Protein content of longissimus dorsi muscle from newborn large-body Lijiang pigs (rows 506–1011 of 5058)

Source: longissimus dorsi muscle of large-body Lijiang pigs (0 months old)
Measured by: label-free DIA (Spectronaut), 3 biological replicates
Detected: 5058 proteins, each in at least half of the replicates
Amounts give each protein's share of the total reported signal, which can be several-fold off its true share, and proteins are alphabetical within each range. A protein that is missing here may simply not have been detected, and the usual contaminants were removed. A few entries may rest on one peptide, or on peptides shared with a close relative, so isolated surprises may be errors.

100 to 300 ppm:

| Gene or accession | Description |
| --- | --- |
| A2M | alpha-2-macroglobulin |
| AARS1 | alanyl-tRNA synthetase 1 |
| ABCE1 | ATP binding cassette subfamily E member 1 |
| ACADS | acyl-CoA dehydrogenase short chain |
| ACADSB | acyl-CoA dehydrogenase short/branched chain |
| ACO1 | aconitase 1 |
| ACOT13 | acyl-CoA thioesterase 13 |
| ACP1 | acid phosphatase 1 |
| ACSL6 | acyl-CoA synthetase long chain family member 6 |
| ACTR2 | actin related protein 2 |
| ACY1 | Aminoacylase-1 |
| ACYP2 | acylphosphatase 2 |
| ADH5 |  |
| AFP | Alpha-fetoprotein |
| AHCY | adenosylhomocysteinase |
| AHCYL2 | adenosylhomocysteinase like 2 |
| AK3 | adenylate kinase 3 |
| AKR1A1 | aldo-keto reductase family 1 member A1 |
| ALDH3A2 | aldehyde dehydrogenase 3 family member A2 |
| ALDH6A1 | aldehyde dehydrogenase 6 family member A1 |
| ALDH7A1 | aldehyde dehydrogenase 7 family member A1 |
| AMBP | alpha-1-microglobulin/bikunin |
| AMPD1 | adenosine monophosphate deaminase 1 |
| AMPD3 | adenosine monophosphate deaminase 3 |
| ANP32B | acidic nuclear phosphoprotein 32 family member B |
| ANXA1 | annexin A1 |
| ANXA11 | annexin A11 |
| APOC3 | Apolipoprotein C-III |
| APOO | apolipoprotein O |
| ARF4 | ADP ribosylation factor 4 |
| ARL6IP5 | PRA1 family protein 3 |
| ATOX1 |  |
| ATP1A1 | ATPase Na+/K+ transporting subunit alpha 1 |
| ATP1B4 | Protein ATP1B4 |
| ATP5IF1 | ATPase inhibitor, mitochondrial |
| ATP5MK | ATP synthase membrane subunit k |
| BCAP31 | B cell receptor associated protein 31 |
| BCAT1 | branched chain amino acid transaminase 1 |
| BGN | biglycan |
| C19orf12 | chromosome 6 C19orf12 homolog |
| C1QBP | complement C1q binding protein |
| C3 | complement C3 |
| CACNA1S | calcium voltage-gated channel subunit alpha1 S |
| CACNB1 | calcium voltage-gated channel auxiliary subunit beta 1 |
| CALD1 | caldesmon 1 |
| CAMK2A | calcium/calmodulin dependent protein kinase II alpha |
| CAMK2B | calcium/calmodulin dependent protein kinase II beta |
| CAND1 | cullin associated and neddylation dissociated 1 |
| CAND2 | cullin associated and neddylation dissociated 2 (putative) |
| CANX | calnexin |
| CAP2 | cyclase associated actin cytoskeleton regulatory protein 2 |
| CAPN1 | calpain 1 |
| CAPN2 | calpain 2 |
| CAPNS1 | calpain small subunit 1 |
| CAST | calpastatin |
| CAV3 | Caveolin-3 |
| CAVIN2 | caveolae associated protein 2 |
| CAVIN3 | caveolae associated protein 3 |
| CCT5 | chaperonin containing TCP1 subunit 5 |
| CCT7 | chaperonin containing TCP1 subunit 7 |
| CD44 | CD44 molecule |
| CDC42 | cell division cycle 42 |
| CDH13 | cadherin 13 |
| CDK5RAP1 | CDK5 regulatory subunit associated protein 1 |
| CHCHD10 | coiled-coil-helix-coiled-coil-helix domain containing 10 |
| CHCHD3 | coiled-coil-helix-coiled-coil-helix domain containing 3 |
| CHD8 | chromodomain helicase DNA binding protein 8 |
| CKAP4 | cytoskeleton associated protein 4 |
| CKB | creatine kinase B |
| CLEC3B | C-type lectin domain family 3 member B |
| CLTB | clathrin light chain B |
| CMPK1 | UMP-CMP kinase |
| CNBP | CCHC-type zinc finger nucleic acid binding protein |
| COL15A1 | collagen type XV alpha 1 chain |
| COL5A2 | collagen type V alpha 2 chain |
| COMP | cartilage oligomeric matrix protein |
| COMT | catechol-O-methyltransferase |
| COPB1 | COPI coat complex subunit beta 1 |
| COPG1 | COPI coat complex subunit gamma 1 |
| COPS3 | COP9 signalosome subunit 3 |
| COQ9 | coenzyme Q9 |
| COX6A2 | cytochrome c oxidase subunit 6A2 |
| CPT1B | carnitine palmitoyltransferase 1B |
| CRAT | carnitine O-acetyltransferase |
| CRKL | CRK like proto-onco, adaptor protein |
| CRYL1 | crystallin lambda 1 |
| CSE1L | chromosome segregation 1 like |
| CSRP1 | cysteine and glycine rich protein 1 |
| CUTA | cutA divalent cation tolerance homolog |
| CYTB | mitochondrially encoded cytochrome b |
| DAD1 | Dolichyl-diphosphooligosaccharide--protein glycosyltransferase subunit DAD1 |
| DARS1 | aspartyl-tRNA synthetase 1 |
| DCTN2 | Dynactin subunit 2 |
| DCXR | dicarbonyl and L-xylulose reductase |
| DDAH1 | dimethylarginine dimethylaminohydrolase 1 |
| DDB1 | damage specific DNA binding protein 1 |
| DDHD2 | DDHD domain containing 2 |
| DDOST | dolichyl-diphosphooligosaccharide--protein glycosyltransferase non-catalytic subunit |
| DDT |  |
| DDX1 | DEAD-box helicase 1 |
| DDX3X | DEAD-box helicase 3 X-linked |
| DHDH | Trans-1,2-dihydrobenzene-1,2-diol dehydrogenase |
| DHRS4 | Dehydrogenase/reductase SDR family member 4 |
| DHRS7 | dehydrogenase/reductase 7 |
| DHRS7B | dehydrogenase/reductase 7B |
| DHX9 | DExH-box helicase 9 |
| DNAJA2 | DnaJ heat shock protein family (Hsp40) member A2 |
| DNAJB4 | DnaJ heat shock protein family (Hsp40) member B4 |
| DNPEP | aspartyl aminopeptidase |
| DPYSL4 | dihydropyrimidinase like 4 |
| DTNA | dystrobrevin alpha |
| DUSP3 | dual specificity phosphatase 3 |
| DYNC1H1 | dynein cytoplasmic 1 heavy chain 1 |
| DYNC1I2 | dynein cytoplasmic 1 intermediate chain 2 |
| ECH1 | enoyl-CoA hydratase 1 |
| EHBP1L1 | EH domain binding protein 1 like 1 |
| EIF1 | eukaryotic translation initiation factor 1 |
| EIF2S1 | Eukaryotic translation initiation factor 2 subunit 1 |
| EIF3A | eukaryotic translation initiation factor 3 subunit A |
| EIF3B | eukaryotic translation initiation factor 3 subunit B |
| EIF3J | eukaryotic translation initiation factor 3 subunit J |
| EIF4A3 | Eukaryotic initiation factor 4A-III |
| EIF6 | eukaryotic translation initiation factor 6 |
| ELAVL1 | ELAV like RNA binding protein 1 |
| EMD | emerin |
| ENO2 | enolase 2 |
| ENSSSCP00000000667.2 | mago homolog B, exon junction complex subunit |
| ENSSSCP00000000968.3 | NADH:ubiquinone oxidoreductase subunit A12 |
| ENSSSCP00000001234.3 |  |
| ENSSSCP00000002690.4 |  |
| ENSSSCP00000002696.2 |  |
| ENSSSCP00000003528.2 | myeloid associated differentiation marker |
| ENSSSCP00000005817.4 |  |
| ENSSSCP00000005924.3 | NADH:ubiquinone oxidoreductase subunit A8 |
| ENSSSCP00000006060.5 |  |
| ENSSSCP00000006369.2 | CYFIP related Rac1 interactor B |
| ENSSSCP00000006587.3 | elongin C |
| ENSSSCP00000006818.4 | transgelin 2 |
| ENSSSCP00000006990.4 | tropomyosin 3 |
| ENSSSCP00000007850.3 |  |
| ENSSSCP00000009602.4 | fibrinogen alpha chain |
| ENSSSCP00000009955.4 |  |
| ENSSSCP00000010300.5 |  |
| ENSSSCP00000010879.2 |  |
| ENSSSCP00000012018.4 |  |
| ENSSSCP00000012574.4 | eukaryotic translation initiation factor 4A2 |
| ENSSSCP00000014453.3 | RAB11B, member RAS onco family |
| ENSSSCP00000014919.3 |  |
| ENSSSCP00000015499.5 | ribosomal protein L27a |
| ENSSSCP00000016481.4 | glutamate-ammonia ligase |
| ENSSSCP00000017058.3 | NADH:ubiquinone oxidoreductase subunit B3 |
| ENSSSCP00000018977.2 | proteasome 20S subunit beta 6 |
| ENSSSCP00000020790.1 | ribosomal protein L8 |
| ENSSSCP00000023940.1 | BAF nuclear assembly factor 1 |
| ENSSSCP00000027026.2 |  |
| ENSSSCP00000029922.3 |  |
| ENSSSCP00000031254.2 |  |
| ENSSSCP00000032339.1 |  |
| ENSSSCP00000033048.1 |  |
| ENSSSCP00000035267.2 |  |
| ENSSSCP00000035419.3 | alpha-1-B glycoprotein |
| ENSSSCP00000036642.2 |  |
| ENSSSCP00000041085.2 |  |
| ENSSSCP00000046769.1 |  |
| ENSSSCP00000047155.1 |  |
| ENSSSCP00000048226.2 | NADH:ubiquinone oxidoreductase subunit V3 |
| ENSSSCP00000049211.3 |  |
| ENSSSCP00000050515.1 |  |
| ENSSSCP00000050686.3 | Thy-1 cell surface antigen |
| ENSSSCP00000051629.2 |  |
| ENSSSCP00000051643.3 |  |
| ENSSSCP00000052221.1 | ribosomal protein L30 |
| ENSSSCP00000053459.2 |  |
| ENSSSCP00000054681.3 | vesicle associated membrane protein 3 |
| ENSSSCP00000055114.1 |  |
| ENSSSCP00000056255.3 |  |
| ENSSSCP00000056360.2 |  |
| ENSSSCP00000056639.1 | cytochrome c oxidase subunit 7B |
| ENSSSCP00000056721.2 |  |
| ENSSSCP00000057134.1 | nipsnap homolog 3A |
| ENSSSCP00000057144.2 | ribosomal protein L7a |
| ENSSSCP00000057274.1 |  |
| ENSSSCP00000057639.3 |  |
| ENSSSCP00000064207.1 |  |
| ENSSSCP00000066328.2 | ribosomal protein L18 |
| ENSSSCP00000068609.1 |  |
| ENSSSCP00000068890.1 | small integral membrane protein 20 |
| ENSSSCP00000069616.1 | guanosine monophosphate reductase |
| ENSSSCP00000069734.1 | prothymosin alpha |
| ENSSSCP00000070241.1 |  |
| ENSSSCP00000072043.2 |  |
| ENSSSCP00000075205.1 |  |
| ENSSSCP00000075620.1 |  |
| ENSSSCP00000076245.1 |  |
| ENSSSCP00000076870.1 |  |
| ENSSSCP00000077696.1 | ribosomal protein L9 |
| ENSSSCP00000078606.1 | eukaryotic translation initiation factor 3 subunit I |
| ENSSSCP00000078713.1 |  |
| ENSSSCP00000078740.1 |  |
| ENSSSCP00000078835.1 |  |
| ENSSSCP00000079120.1 |  |
| ENSSSCP00000079403.1 |  |
| ENSSSCP00000079760.1 |  |
| ENSSSCP00000080759.1 |  |
| ENSSSCP00000081261.1 |  |
| ENSSSCP00000081329.1 | sarcoglycan gamma |
| EPRS1 | glutamyl-prolyl-tRNA synthetase 1 |
| ERP29 | endoplasmic reticulum protein 29 |
| EZR | ezrin |
| F2 | coagulation factor II, thrombin |
| FAM114A1 | family with sequence similarity 114 member A1 |
| FBL | fibrillarin |
| FERMT2 | FERM domain containing kindlin 2 |
| FETUB | fetuin B |
| FGB | fibrinogen beta chain |
| FILIP1L | filamin A interacting protein 1 like |
| FIS1 | fission, mitochondrial 1 |
| FLNA | filamin A |
| FLOT1 | Flotillin-1 |
| FLOT2 | flotillin 2 |
| FN1 | fibronectin 1 |
| FUBP1 | far upstream element binding protein 1 |
| FUNDC2 | FUN14 domain-containing protein 2 |
| FXR1 | FMR1 autosomal homolog 1 |
| GALM | galactose mutarotase |
| GANAB | glucosidase II alpha subunit |
| GFUS | GDP-L-fucose synthase |
| GHITM | growth hormone inducible transmembrane protein |
| GLRX | Glutaredoxin-1 |
| GLRX3 | glutaredoxin 3 |
| GMFB | glia maturation factor beta |
| GNAI2 | G protein subunit alpha i2 |
| GPC1 | glypican 1 |
| GPD2 | glycerol-3-phosphate dehydrogenase 2 |
| GRB2 | growth factor receptor bound protein 2 |
| GRHPR | glyoxylate and hydroxypyruvate reductase |
| GSTO1 | Glutathione S-transferase omega-1 |
| H2AZ2 | H2A.Z variant histone 2 |
| HHATL | hedgehog acyltransferase like |
| HIBADH | 3-hydroxyisobutyrate dehydrogenase |
| HMGN3 | high mobility group nucleosomal binding domain 3 |
| HNRNPC | heterogeneous nuclear ribonucleoprotein C |
| HNRNPDL | heteroous nuclear ribonucleoprotein D like |
| HNRNPH3 | heteroous nuclear ribonucleoprotein H3 |
| HNRNPL | heterogeneous nuclear ribonucleoprotein L |
| HNRNPR | heteroous nuclear ribonucleoprotein R |
| HPRT1 | Hypoxanthine-guanine phosphoribosyltransferase |
| HRAS | HRas proto-onco, GTPase |
| HRG | histidine rich glycoprotein |
| HSD17B10 | hydroxysteroid 17-beta dehydrogenase 10 |
| HSPA4 | heat shock protein family A (Hsp70) member 4 |
| HSPB8 | heat shock protein family B (small) member 8 |
| HYI | hydroxypyruvate isomerase (putative) |
| IDH1 | isocitrate dehydrogenase (NADP(+)) 1 |
| IDH3B | isocitrate dehydrogenase (NAD(+)) 3 non-catalytic subunit beta |
| IDH3G | isocitrate dehydrogenase (NAD(+)) 3 non-catalytic subunit gamma |
| ILF2 | interleukin enhancer binding factor 2 |
| ILK | integrin linked kinase |
| IMPA1 | inositol monophosphatase 1 |
| IST1 | IST1 factor associated with ESCRT-III |
| ITGA7 | integrin subunit alpha 7 |
| ITGA9 | integrin subunit alpha 9 |
| ITIH1 | inter-alpha-trypsin inhibitor heavy chain 1 |
| JPH1 | junctophilin 1 |
| JSRP1 | junctional sarcoplasmic reticulum protein 1 |
| KCTD12 | potassium channel tetramerization domain containing 12 |
| KHSRP | KH-type splicing regulatory protein |
| KPNA3 | karyopherin subunit alpha 3 |
| KPNA4 | karyopherin subunit alpha 4 |
| KPNB1 | karyopherin subunit beta 1 |
| LAMA4 | laminin subunit alpha 4 |
| LAMB2 | laminin subunit beta 2 |
| LANCL1 | LanC like 1 |
| LETMD1 | LETM1 domain containing 1 |
| LIMCH1 | LIM and calponin homology domains 1 |
| LMAN1 | lectin, mannose binding 1 |
| LMAN2 | lectin, mannose binding 2 |
| LNPK | lunapark, ER junction formation factor |
| LONP1 | lon peptidase 1, mitochondrial |
| LRPPRC | leucine rich pentatricopeptide repeat containing |
| LSM3 | LSM3 homolog, U6 small nuclear RNA and mRNA degradation associated |
| LTA4H | leukotriene A4 hydrolase |
| LYPLA1 | lysophospholipase 1 |
| LZIC | leucine zipper and CTNNBIP1 domain containing |
| MAD1L1 | mitotic arrest deficient 1 like 1 |
| MAP3K20 | mitogen-activated protein kinase kinase kinase 20 |
| MAPK1 | mitogen-activated protein kinase 1 |
| MARCKS | myristoylated alanine rich protein kinase C substrate |
| MATR3 | matrin 3 |
| MFAP4 | microfibril associated protein 4 |
| MICOS13 | mitochondrial contact site and cristae organizing system subunit 13 |
| MLIP | muscular LMNA interacting protein |
| MON1A | MON1 homolog A, secretory trafficking associated |
| MPC2 | mitochondrial pyruvate carrier 2 |
| MRI1 | methylthioribose-1-phosphate isomerase 1 |
| MRPL12 | mitochondrial ribosomal protein L12 |
| MT-ATP6 | ATP synthase F(0) complex subunit a |
| MT-ATP8 | ATP synthase F(0) complex subunit 8 |
| MTAP | methylthioadenosine phosphorylase |
| MTX2 | Metaxin-2 |
| MYH11 | myosin heavy chain 11 |
| MYH9 | myosin heavy chain 9 |
| MYO1C | myosin IC |
| MYPN | myopalladin |
| NAPA | NSF attachment protein alpha |
| NAXE | NAD(P)HX epimerase |
| NDUFA2 | NADH:ubiquinone oxidoreductase subunit A2 |
| NDUFA5 | NADH:ubiquinone oxidoreductase subunit A5 |
| NDUFB4 | NADH:ubiquinone oxidoreductase subunit B4 |
| NDUFB6 | NADH:ubiquinone oxidoreductase subunit B6 |
| NDUFB9 | NADH:ubiquinone oxidoreductase subunit B9 |
| NDUFS4 | NADH:ubiquinone oxidoreductase subunit S4 |
| NDUFS6 | NADH:ubiquinone oxidoreductase subunit S6 |
| NDUFS8 | NADH:ubiquinone oxidoreductase core subunit S8 |
| NEFL | neurofilament light chain |
| NFIB | nuclear factor I B |
| NFIL3 | nuclear factor, interleukin 3 regulated |
| NKX2-8 | NK2 homeobox 8 |
| NME1 | NME/NM23 nucleoside diphosphate kinase 1 |
| NONO | non-POU domain containing octamer binding |
| NSFL1C | NSFL1 cofactor |
| NUCKS1 | nuclear casein kinase and cyclin dependent kinase substrate 1 |
| NUDC | nuclear distribution C, dynein complex regulator |
| NUMA1 | nuclear mitotic apparatus protein 1 |
| OTUD4 | OTU deubiquitinase 4 |
| OXCT1 | Succinyl-CoA:3-ketoacid coenzyme A transferase 1, mitochondrial |
| P4HA1 | prolyl 4-hydroxylase subunit alpha 1 |
| PABPC4 | poly(A) binding protein cytoplasmic 4 |
| PAFAH1B1 | platelet activating factor acetylhydrolase 1b regulatory subunit 1 |
| PAFAH1B2 | platelet activating factor acetylhydrolase 1b catalytic subunit 2 |
| PCNP | PEST proteolytic signal containing nuclear protein |
| PCYOX1 | prenylcysteine oxidase 1 |
| PDCD5 | programmed cell death 5 |
| PDCD6IP | programmed cell death 6 interacting protein |
| PDHX | pyruvate dehydrogenase complex component X |
| PDIA4 | protein disulfide isomerase family A member 4 |
| PDIA6 | protein disulfide isomerase family A member 6 |
| PDLIM7 | PDZ and LIM domain 7 |
| PECAM1 | platelet and endothelial cell adhesion molecule 1 |
| PFDN2 | prefoldin subunit 2 |
| PGAM5 | PGAM family member 5, mitochondrial serine/threonine protein phosphatase |
| PGM2L1 | phosphoglucomutase 2 like 1 |
| PGM5 | phosphoglucomutase 5 |
| PGRMC1 | Membrane-associated progesterone receptor component 1 |
| PGRMC2 | progesterone receptor membrane component 2 |
| PHKB | phosphorylase kinase regulatory subunit beta |
| PIN1 | peptidylprolyl cis/trans isomerase, NIMA-interacting 1 |
| PLCH1 | phospholipase C eta 1 |
| PLIN2 | perilipin 2 |
| PLS3 | plastin 3 |
| PPID | peptidylprolyl isomerase D |
| PPM1B | protein phosphatase, Mg2+/Mn2+ dependent 1B |
| PPP1CA | protein phosphatase 1 catalytic subunit alpha |
| PPP1R3A | protein phosphatase 1 regulatory subunit 3A |
| PPP1R7 | protein phosphatase 1 regulatory subunit 7 |
| PPP2R1A | protein phosphatase 2 scaffold subunit Aalpha |
| PPP3CA | protein phosphatase 3 catalytic subunit alpha |
| PRDX5 | peroxiredoxin 5 |
| PRKAR1A | protein kinase cAMP-dependent type I regulatory subunit alpha |
| PRKAR2A | protein kinase cAMP-dependent type II regulatory subunit alpha |
| PRMT1 | protein arginine methyltransferase 1 |
| PRMT5 | protein arginine methyltransferase 5 |
| PSAP | prosaposin |
| PSMA2 | proteasome 20S subunit alpha 2 |
| PSMA5 | proteasome 20S subunit alpha 5 |
| PSMA6 | proteasome 20S subunit alpha 6 |
| PSMB1 | proteasome 20S subunit beta 1 |
| PSMB4 | proteasome 20S subunit beta 4 |
| PSMB7 | Proteasome subunit beta type-7 |
| PSMC2 | proteasome 26S subunit, ATPase 2 |
| PSMC3 | proteasome 26S subunit, ATPase 3 |
| PSMC5 | 26S proteasome regulatory subunit 8 |
| PSMC6 | proteasome 26S subunit, ATPase 6 |
| PSMD11 | proteasome 26S subunit, non-ATPase 11 |
| PSMD2 | proteasome 26S subunit ubiquitin receptor, non-ATPase 2 |
| PSPC1 | paraspeckle component 1 |
| PTGES3 | prostaglandin E synthase 3 |
| PTGR2 | prostaglandin reductase 2 |
| QDPR | quinoid dihydropteridine reductase |
| RAB18 | RAB18, member RAS onco family |
| RAB21 | RAB21, member RAS oncogene family |
| RAB2A | RAB2A, member RAS onco family |
| RAB6A | RAB6A, member RAS onco family |
| RAC1 | Rac family small GTPase 1 |
| RALA | RAS like proto-oncogene A |
| RANBP1 | RAN binding protein 1 |
| RAP1A | RAP1A, member of RAS onco family |
| RBX1 | ring-box 1 |
| RCN1 | reticulocalbin 1 |
| RCN3 | reticulocalbin 3 |
| RDX | radixin |
| REEP5 | receptor accessory protein 5 |
| RPL10A | ribosomal protein L10a |
| RPL11 | ribosomal protein L11 |
| RPL15 | ribosomal protein L15 |
| RPL23A | ribosomal protein L23a |
| RPL27 | Large ribosomal subunit protein eL27 |
| RPL31 | Large ribosomal subunit protein eL31 |
| RPL32 | Large ribosomal subunit protein eL32 |
| RPL34 | Large ribosomal subunit protein eL34 |
| RPL35 | Large ribosomal subunit protein uL29 |
| RPL35A | ribosomal protein L35a |
| RPL3L | ribosomal protein L3 like |
| RPL6 | Large ribosomal subunit protein eL6 |
| RPL7 | ribosomal protein L7 |
| RPN2 | ribophorin II |
| RPS10 | ribosomal protein S10 |
| RPS11 | ribosomal protein S11 |
| RPS13 | ribosomal protein S13 |
| RPS18 | Small ribosomal subunit protein uS13 |
| RPS19 | ribosomal protein S19 |
| RPS20 | ribosomal protein S20 |
| RPS21 | Small ribosomal subunit protein eS21 |
| RPS25 | ribosomal protein S25 |
| RPS26 | ribosomal protein S26 |
| RPS28 | Small ribosomal subunit protein eS28 |
| RPS3A | ribosomal protein S3A |
| RPS4X | ribosomal protein S4 X-linked |
| RPS5 | ribosomal protein S5 |
| RPS6 | ribosomal protein S6 |
| RPS9 | ribosomal protein S9 |
| RSU1 | Ras suppressor protein 1 |
| RTCB | RNA 2',3'-cyclic phosphate and 5'-OH ligase |
| RTRAF | RNA transcription, translation and transport factor |
| RUVBL1 | RuvB like AAA ATPase 1 |
| S100A11 | Protein S100-A11 |
| S100A6 | S100 calcium binding protein A6 |
| SAMM50 | SAMM50 sorting and assembly machinery component |
| SAR1B | secretion associated Ras related GTPase 1B |
| SARNP | SAP domain containing ribonucleoprotein |
| SEC61G | SEC61 translocon subunit gamma |
| SELENBP1 | selenium binding protein 1 |
| SEPTIN11 | septin 11 |
| SEPTIN2 | septin 2 |
| SERBP1 | SERPINE1 mRNA binding protein 1 |
| SERPINC1 | serpin family C member 1 |
| SF3B3 | splicing factor 3b subunit 3 |
| SFPQ | splicing factor proline and glutamine rich |
| SGCA | sarcoglycan alpha |
| SGCD | sarcoglycan delta |
| SH2D3C | SH2 domain containing 3C |
| SH3BGR | SH3 domain binding glutamate rich protein |
| SLC25A20 | solute carrier family 25 member 20 |
| SMYD1 | SET and MYND domain containing 1 |
| SNRPE | small nuclear ribonucleoprotein polypeptide E |
| SNRPG | small nuclear ribonucleoprotein polypeptide G |
| SNTA1 | syntrophin alpha 1 |
| SNTB1 | syntrophin beta 1 |
| SORBS1 | sorbin and SH3 domain containing 1 |
| SPR | sepiapterin reductase |
| SRSF1 | Serine/arginine-rich splicing factor 1 |
| SRSF2 | Serine/arginine-rich splicing factor 2 |
| SRSF4 | serine and arginine rich splicing factor 4 |
| SRSF7 | serine and arginine rich splicing factor 7 |
| STIM1 | stromal interaction molecule 1 |
| STMN1 | Stathmin |
| STOM | stomatin |
| SUB1 | SUB1 regulator of transcription |
| SUCLG1 | succinate-CoA ligase GDP/ADP-forming subunit alpha |
| SUCLG2 | succinate-CoA ligase GDP-forming subunit beta |
| SUMO2 | Small ubiquitin-related modifier 2 |
| SUN2 | Sad1 and UNC84 domain containing 2 |
| SVIL | supervillin |
| SYNPO | synaptopodin |
| TALDO1 | Transaldolase |
| TCP1 | t-complex 1 |
| TFG | trafficking from ER to golgi regulator |
| THBS1 | thrombospondin 1 |
| THBS4 | thrombospondin 4 |
| THOP1 | thimet oligopeptidase 1 |
| THYN1 | thymocyte nuclear protein 1 |
| TKT | transketolase |
| TLN1 | talin 1 |
| TLN2 | talin 2 |
| TMED10 | transmembrane p24 trafficking protein 10 |
| TMEM38A | transmembrane protein 38A |
| TMOD1 | tropomodulin 1 |
| TNS1 | tensin 1 |
| TNXB | tenascin XB |
| TPT1 | tumor protein, translationally-controlled 1 |
| TTLL3 | tubulin tyrosine ligase like 3 |
| TUBA1A | tubulin alpha 1a |
| TUBA8 | tubulin alpha 8 |
| TUBB2B | tubulin beta 2B class IIb |
| TUBB6 | tubulin beta 6 class V |
| TWF2 | twinfilin actin binding protein 2 |
| TXLNB | taxilin beta |
| TXNDC17 | thioredoxin domain containing 17 |
| UBE2D2 | ubiquitin conju |
| UBE2M | ubiquitin conjugating enzyme E2 M |
| UNC45B | unc-45 myosin chaperone B |
| UQCR11 | ubiquinol-cytochrome c reductase, complex III subunit XI |
| UQCRQ | ubiquinol-cytochrome c reductase complex III subunit VII |
| USO1 | USO1 vesicle transport factor |
| USP14 | ubiquitin specific peptidase 14 |
| USP5 | ubiquitin specific peptidase 5 |
| USP6NL | USP6 N-terminal like |
| VAPA | VAMP associated protein A |
| VAPB | VAMP associated protein B and C |
| VPS26A | VPS26, retromer complex component A |
| VPS29 | VPS29 retromer complex component |
| VPS35 | VPS35 retromer complex component |
| VPS4A | vacuolar protein sorting 4 homolog A |
| YBX1 | Y-box binding protein 1 |
| YWHAQ | tyrosine 3-monooxygenase/tryptophan 5-monooxygenase activation protein theta |
| ZYX | zyxin |